Pseudomonas aeruginosa PA14_57880 – Putative toluene tolerance ABC efflux transporter

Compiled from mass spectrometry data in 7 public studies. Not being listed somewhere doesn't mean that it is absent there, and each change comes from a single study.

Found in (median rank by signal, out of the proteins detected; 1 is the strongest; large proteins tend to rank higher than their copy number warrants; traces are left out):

- pellicle biofilm	rank 710 of 1800 (1 study)
- cultured cells	rank 1400 of 2700 (5 studies, 920 to 1700)

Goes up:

- 3 h vs 1 h of growth — Pseudomonas aeruginosa PA14 liquid cultures — 1.6× (n=4)